**GM3 36:1;O2**

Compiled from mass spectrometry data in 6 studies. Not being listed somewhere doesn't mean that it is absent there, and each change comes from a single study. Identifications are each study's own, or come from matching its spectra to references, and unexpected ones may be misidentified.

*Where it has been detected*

basal ganglia (Mus musculus); 2 studies
cerebellum (Mus musculus); 2 studies
cerebral cortex (Mus musculus); 2 studies
hippocampus (Mus musculus); 2 studies
hypothalamus (Mus musculus); 2 studies
midbrain (Mus musculus); 2 studies
olfactory bulb (Mus musculus); 2 studies
thalamus (Mus musculus); 2 studies
blood plasma (Homo sapiens); 1 study
A375 cells (Homo sapiens); 1 study
brain (Mus musculus); 1 study
eye (Mus musculus); 1 study
skeletal muscle (Mus musculus); 1 study
medulla (Mus musculus); 1 study
retina (Mus musculus); 1 study

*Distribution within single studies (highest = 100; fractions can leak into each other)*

Mus musculus: hippocampus 100, hypothalamus 51, olfactory bulb 51, cerebral cortex 51, down to pons 1

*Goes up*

cerebellum of male and female C57BL/6NCrl mice | 16 weeks vs 3 weeks old | 2.6-fold (n=16)
cerebral cortex of male and female C57BL/6NCrl mice | 16 weeks vs 3 weeks old | 1.5-fold (n=16)

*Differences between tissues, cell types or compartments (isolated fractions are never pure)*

brain regions of 92-week-old wild-type C57BL/6N mice | hippocampus vs cerebral cortex | 2.1-fold higher (n=16)